== Mycolicibacterium smegmatis MSMEG_5029 Alkanal monooxygenase alpha chain ==

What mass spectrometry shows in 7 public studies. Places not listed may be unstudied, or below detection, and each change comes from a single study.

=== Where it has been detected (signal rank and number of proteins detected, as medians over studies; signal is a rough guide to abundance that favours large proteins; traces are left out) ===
- cultured cells — #860 of 2800 (7 studies, 140 to 1600)

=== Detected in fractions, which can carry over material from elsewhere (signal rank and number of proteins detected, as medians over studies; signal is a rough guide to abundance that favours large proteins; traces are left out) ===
- cultured cells, ribosomes — #240 of 3100 (1 study)

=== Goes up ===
- riboflavin supplementation vs none [Mycolicibacterium smegmatis wild-type cells grown to mid-log phase in 7H9 medium]: 1.5x (n=3)